# lnrK Transcriptional regulatory protein LnrK in Bacillus subtilis

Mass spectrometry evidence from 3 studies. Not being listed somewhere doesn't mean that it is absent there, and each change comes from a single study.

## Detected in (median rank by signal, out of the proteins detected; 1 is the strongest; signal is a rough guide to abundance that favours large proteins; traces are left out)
- cultured cells — no. 1000 of 1900 (2 studies, 960 to 1100)

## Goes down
- 3% ethanol (60 min) vs untreated, in stressosome deletion strain [Bacillus subtilis PY79 cells with clean deletion of rsbRA-rsbS and all other stressosome components]: quantified only in Deletion untreated (n=3)
- 3% ethanol (60 min) vs untreated, in rsbRA/rsbS stop-codon strain [Bacillus subtilis PY79 cells with stop codons in rsbRA and rsbS and deletion of other stressosome components]: quantified only in Stop untreated (n=3)
- 30 min at 54 °C vs before heat shock, wild type [Bacillus subtilis cultures grown in LB medium at 37 °C]: 6.1× (n=3)
- 32 h vs 8 h of biofilm growth [pellicle biofilm of Bacillus subtilis NCIB 3610]: 1.7× (n=3)